kdpD Sensor protein KdpD, Escherichia coli

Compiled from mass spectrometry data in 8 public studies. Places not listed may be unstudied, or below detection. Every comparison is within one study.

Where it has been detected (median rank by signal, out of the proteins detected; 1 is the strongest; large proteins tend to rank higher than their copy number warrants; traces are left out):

* cultured cells — #1300 of 2300 (6 studies, 830 to 1700)

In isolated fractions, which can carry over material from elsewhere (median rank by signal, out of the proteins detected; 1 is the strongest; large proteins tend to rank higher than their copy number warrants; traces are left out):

* cultured cells, membrane vesicles, gradient fraction 4 — #370 of 2000 (1 study)
* cultured cells, membrane vesicles, gradient fraction 3 — #360 of 1600 (1 study)
* cultured cells, membrane vesicles, gradient fraction 5 — #420 of 2000 (1 study)
* cultured cells, protein aggregates — #470 of 2400 (1 study)
* cultured cells, membrane vesicles, gradient fraction 6 — #510 of 2000 (1 study)
* cultured cells, membranes — #580 of 2000 (1 study)

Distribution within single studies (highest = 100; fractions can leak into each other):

* fractions of cultured cells: membrane vesicles, gradient fraction 4 100, membrane vesicles, gradient fraction 3 89, membrane vesicles, gradient fraction 5 83, membrane vesicles, gradient fraction 2 68, down to membrane vesicles 35

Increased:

* Escherichia coli ATCC 25922 grown to early stationary phase in Mueller-Hinton broth | nitroxoline-resistant mutant M10 vs wild type | 1.6-fold (n=4)

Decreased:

* Escherichia coli K-12 MG1655 cells grown in Gutnick minimal medium and nitrogen-starved for 24 h | hfq deletion vs wild type | 1.4-fold (n=3)